Macaca fascicularis CRELD1 – protein disulfide-isomerase

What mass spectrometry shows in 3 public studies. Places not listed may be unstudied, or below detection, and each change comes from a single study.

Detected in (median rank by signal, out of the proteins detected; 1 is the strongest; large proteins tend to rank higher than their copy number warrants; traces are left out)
spinal cord — no. 2600 of 5200 (1 study)
cerebral cortex — no. 3200 of 5300 (1 study)
liver — no. 3000 of 4300 (1 study)

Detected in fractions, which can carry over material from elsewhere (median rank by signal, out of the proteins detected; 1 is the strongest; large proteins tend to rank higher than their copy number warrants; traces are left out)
cerebral cortex, synaptosomes — no. 2000 of 7900 (1 study)